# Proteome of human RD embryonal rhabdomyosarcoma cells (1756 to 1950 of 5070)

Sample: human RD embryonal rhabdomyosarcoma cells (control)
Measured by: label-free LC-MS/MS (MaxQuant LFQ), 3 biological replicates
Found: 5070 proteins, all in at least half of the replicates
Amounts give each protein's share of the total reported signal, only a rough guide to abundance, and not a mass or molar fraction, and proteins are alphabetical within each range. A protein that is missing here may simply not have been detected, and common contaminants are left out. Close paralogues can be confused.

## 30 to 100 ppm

| Gene name | Name |
| --- | --- |
| AASDHPPT | L-aminoadipate-semialdehyde dehydrogenase-phosphopantetheinyl transferase |
| AATF | Protein AATF |
| ABCF2 | ATP-binding cassette sub-family F member 2 |
| ACACA | Acetyl-CoA carboxylase 1 |
| ADD1 | Alpha-adducin |
| AK1 | Adenylate kinase isoenzyme 1 |
| AKR7A2 | Aflatoxin B1 aldehyde reductase member 2 |
| AP2A2 | AP-2 complex subunit alpha-2 |
| AP2S1 | AP-2 complex subunit sigma |
| APRT | Adenine phosphoribosyltransferase |
| ARL3 | ADP-ribosylation factor-like protein 3 |
| ASAH1 | Acid ceramidase |
| ASH2L | Set1/Ash2 histone methyltransferase complex subunit ASH2 |
| ATAD2 | ATPase family AAA domain-containing protein 2 |
| ATP5MJ | ATP synthase F(0) complex subunit j, mitochondrial |
| BAG3 | BAG family molecular chaperone regulator 3 |
| BAG6 | Large proline-rich protein BAG6 |
| BAX | Apoptosis regulator BAX |
| BAZ1A | Bromodomain adjacent to zinc finger domain protein 1A |
| BCAP29 | B-cell receptor-associated protein 29 |
| BPNT1 | 3'(2'),5'-bisphosphate nucleotidase 1 |
| BYSL | Bystin |
| CAB39 | Calcium-binding protein 39 |
| CCDC51 | Mitochondrial potassium channel |
| CD151 | CD151 antigen |
| CDC73 | Parafibromin |
| CDH11 | Cadherin-11 |
| CDH2 | Cadherin-2 |
| CDV3 | Protein CDV3 homolog |
| CENPV | Centromere protein V |
| CHAMP1 | Chromosome alignment-maintaining phosphoprotein 1 |
| CLCN5 | H(+)/Cl(-) exchange transporter 5 |
| CNN2 | Calponin-2 |
| COL12A1 | Collagen alpha-1(XII) chain |
| COL4A1 | Collagen alpha-1(IV) chain |
| COPS2 | COP9 signalosome complex subunit 2 |
| CRIP2 | Cysteine-rich protein 2 |
| CTBP1 | C-terminal-binding protein 1 |
| CTSA | Lysosomal protective protein |
| CYP20A1 | Cytochrome P450 20A1 |
| CYRIB | CYFIP-related Rac1 interactor B |
| DDX51 | ATP-dependent RNA helicase DDX51 |
| DERL1 | Derlin-1 |
| DNAJC19 | Mitochondrial import inner membrane translocase subunit TIM14 |
| DNTTIP2 | Deoxynucleotidyltransferase terminal-interacting protein 2 |
| DSP | Desmoplakin |
| EBF3/EBF4 | Transcription factor COE3 |
| ECI2 | Enoyl-CoA delta isomerase 2 |
| EHD1 | EH domain-containing protein 1 |
| EHD2 | EH domain-containing protein 2 |
| EHMT1 | Histone-lysine N-methyltransferase EHMT1 |
| EIF4A2 | Eukaryotic initiation factor 4A-II |
| ELOA | Elongin-A |
| ELP1 | Elongator complex protein 1 |
| EMSY | BRCA2-interacting transcriptional repressor EMSY |
| EPHA2 | Ephrin type-A receptor 2 |
| EPS8 | Epidermal growth factor receptor kinase substrate 8 |
| EXOSC4 | Exosome complex component RRP41 |
| FAM98B | Protein FAM98B |
| FDPS | Farnesyl pyrophosphate synthase |
| FERMT2 | Fermitin family homolog 2 |
| FOXK1 | Forkhead box protein K1 |
| FRG1 | Protein FRG1 |
| GAA | Lysosomal alpha-glucosidase |
| GAGE12F/GAGE12I/GAGE12G/… | G antigen 12F |
| GATD3 | Glutamine amidotransferase-like class 1 domain-containing protein 3, mitochondrial |
| GGCX | Vitamin K-dependent gamma-carboxylase |
| GLOD4 | Glyoxalase domain-containing protein 4 |
| GLUL | Glutamine synthetase |
| GPC1 | Glypican-1 |
| GRN | Progranulin |
| H1-1 | Histone H1.1 |
| H3C15 | Histone H3.2 |
| HARS2 | Histidine--tRNA ligase, mitochondrial |
| HELLS | Lymphoid-specific helicase |
| HMGN1 | Non-histone chromosomal protein HMG-14 |
| HPRT1 | Hypoxanthine-guanine phosphoribosyltransferase |
| HS2ST1 | Heparan sulfate 2-O-sulfotransferase 1 |
| HSD17B11 | Estradiol 17-beta-dehydrogenase 11 |
| HSPA13 | Heat shock 70 kDa protein 13 |
| INTS3 | Integrator complex subunit 3 |
| IRF2BPL | Probable E3 ubiquitin-protein ligase IRF2BPL |
| ITPRID2 | Protein ITPRID2 |
| JAM3 | Junctional adhesion molecule C |
| KGD4 | Alpha-ketoglutarate dehydrogenase component 4 |
| L1CAM | Neural cell adhesion molecule L1 |
| LAMTOR1 | Ragulator complex protein LAMTOR1 |
| LEMD2 | LEM domain-containing protein 2 |
| LEMD3 | Inner nuclear membrane protein Man1 |
| LIN7C | Protein lin-7 homolog C |
| LNPEP | Leucyl-cystinyl aminopeptidase |
| LYAR | Cell growth-regulating nucleolar protein |
| LYRM7 | Complex III assembly factor LYRM7 |
| MAD1L1 | Mitotic spindle assembly checkpoint protein MAD1 |
| MAIP1 | m-AAA protease-interacting protein 1, mitochondrial |
| MAN2B1 | Lysosomal alpha-mannosidase |
| MARCHF5 | E3 ubiquitin-protein ligase MARCHF5 |
| MAT2B | Methionine adenosyltransferase 2 subunit beta |
| MCAT | Malonyl-CoA-acyl carrier protein transacylase, mitochondrial |
| MCMBP | Mini-chromosome maintenance complex-binding protein |
| MFF | Mitochondrial fission factor |
| MGST1 | Microsomal glutathione S-transferase 1 |
| MICOS13 | MICOS complex subunit MIC13 |
| MIPEP | Mitochondrial intermediate peptidase |
| MMUT | Methylmalonyl-CoA mutase, mitochondrial |
| MRPL2 | Large ribosomal subunit protein uL2m |
| MRPL23 | Large ribosomal subunit protein uL23m |
| MRPL51 | Large ribosomal subunit protein mL51 |
| MRPL58 | Large ribosomal subunit protein mL62 |
| MTPN | Myotrophin |
| NAA10 | N-alpha-acetyltransferase 10 |
| NBAS | NBAS subunit of NRZ tethering complex |
| NCAPH | Condensin complex subunit 2 |
| NDUFV2 | NADH dehydrogenase [ubiquinone] flavoprotein 2, mitochondrial |
| NEDD4 | E3 ubiquitin-protein ligase NEDD4 |
| NIPSNAP2 | Protein NipSnap homolog 2 |
| NOC4L | Nucleolar complex protein 4 homolog |
| NSUN2 | RNA cytosine C(5)-methyltransferase NSUN2 |
| P3H3 | Prolyl 3-hydroxylase 3 |
| PCM1 | Pericentriolar material 1 protein |
| PDE12 | 2',5'-phosphodiesterase 12 |
| PDLIM4 | PDZ and LIM domain protein 4 |
| PEF1 | Peflin |
| PGLS | 6-phosphogluconolactonase |
| PIGS | GPI-anchor transamidase component PIGS |
| PKN1 | Serine/threonine-protein kinase N1 |
| PLXNB2 | Plexin-B2 |
| POLD1 | DNA polymerase delta catalytic subunit |
| POLR1A | DNA-directed RNA polymerase I subunit RPA1 |
| PPIH | Peptidyl-prolyl cis-trans isomerase H |
| PPIL1 | Peptidyl-prolyl cis-trans isomerase-like 1 |
| PREB | Guanine nucleotide-exchange factor SEC12 |
| PRRC1 | Protein PRRC1 |
| PSMD14 | 26S proteasome non-ATPase regulatory subunit 14 |
| PTDSS1 | Phosphatidylserine synthase 1 |
| PTGR1 | Prostaglandin reductase 1 |
| PTRH2 | Peptidyl-tRNA hydrolase 2, mitochondrial |
| PXN | Paxillin |
| QDPR | Dihydropteridine reductase |
| QKI | KH domain-containing RNA-binding protein QKI |
| QTRT1 | Queuine tRNA-ribosyltransferase catalytic subunit 1 |
| RAB18 | Ras-related protein Rab-18 |
| RAB34 | Ras-related protein Rab-34 |
| RAB3GAP2 | Rab3 GTPase-activating protein non-catalytic subunit |
| RAB5B | Ras-related protein Rab-5B |
| RAD21 | Double-strand-break repair protein rad21 homolog |
| RAI14 | Ankycorbin |
| RBM12B | RNA-binding protein 12B |
| RBM17 | Splicing factor 45 |
| RHOT2 | Mitochondrial Rho GTPase 2 |
| RIF1 | Telomere-associated protein RIF1 |
| RPL37 | Large ribosomal subunit protein eL37 |
| RRP7A | Ribosomal RNA-processing protein 7 homolog A |
| RTN2 | Reticulon-2 |
| SAMHD1 | Deoxynucleoside triphosphate triphosphohydrolase SAMHD1 |
| SCAMP1 | Secretory carrier-associated membrane protein 1 |
| SCRIB | Protein scribble homolog |
| SDF2 | Stromal cell-derived factor 2 |
| SEC16A | Protein transport protein Sec16A |
| SEC23B | Protein transport protein Sec23B |
| SEC24D | Protein transport protein Sec24D |
| SH3GLB1 | Endophilin-B1 |
| SH3KBP1 | SH3 domain-containing kinase-binding protein 1 |
| SLC25A25 | Mitochondrial adenyl nucleotide antiporter SLC25A25 |
| SLC27A4 | Long-chain fatty acid transport protein 4 |
| SNTB1 | Beta-1-syntrophin |
| SNX2 | Sorting nexin-2 |
| SPAG9 | C-Jun-amino-terminal kinase-interacting protein 4 |
| SPOUT1 | 28S rRNA (uridine-N(3))-methyltransferase |
| SPRYD4 | SPRY domain-containing protein 4 |
| SRP72 | Signal recognition particle subunit SRP72 |
| SRSF11 | Serine/arginine-rich splicing factor 11 |
| STK26 | Serine/threonine-protein kinase 26 |
| STRBP | Spermatid perinuclear RNA-binding protein |
| SYNE3 | Nesprin-3 |
| TAPBP | Tapasin |
| TBL1XR1 | F-box-like/WD repeat-containing protein TBL1XR1 |
| TFB2M | Dimethyladenosine transferase 2, mitochondrial |
| THOC5 | THO complex subunit 5 |
| TIPRL | TIP41-like protein |
| TMEM245 | Transmembrane protein 245 |
| TOMM20 | Mitochondrial import receptor subunit TOM20 homolog |
| TOR1AIP2 | Torsin-1A-interacting protein 2 |
| TPP2 | Tripeptidyl-peptidase 2 |
| TSNAX | Translin-associated protein X |
| TSPO | Translocator protein |
| TXNL1 | Thioredoxin-like protein 1 |
| UBQLN1 | Ubiquilin-1 |
| UTP15 | U3 small nucleolar RNA-associated protein 15 homolog |
| UTP6 | U3 small nucleolar RNA-associated protein 6 homolog |
| VAMP3 | Vesicle-associated membrane protein 3 |
| VTA1 | Vacuolar protein sorting-associated protein VTA1 homolog |
| WDR74 | WD repeat-containing protein 74 |
| WLS | Protein wntless homolog |
| YTHDC1 | YTH domain-containing protein 1 |